== Sus scrofa IGFN1 (Immunoglobulin-like and fibronectin type III domain-containing protein 1) [I3LUI1] ==

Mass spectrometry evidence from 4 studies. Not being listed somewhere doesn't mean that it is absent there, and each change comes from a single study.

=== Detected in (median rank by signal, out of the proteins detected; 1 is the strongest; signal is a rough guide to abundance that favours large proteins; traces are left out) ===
- skeletal muscle [#180 of 780 (1 study)]
- fermented sausage (Sus scrofa with Lactococcus lactis) [#280 of 1900 (1 study)]
- skeletal muscle [#550 of 1900 (2 studies, 210 to 880)]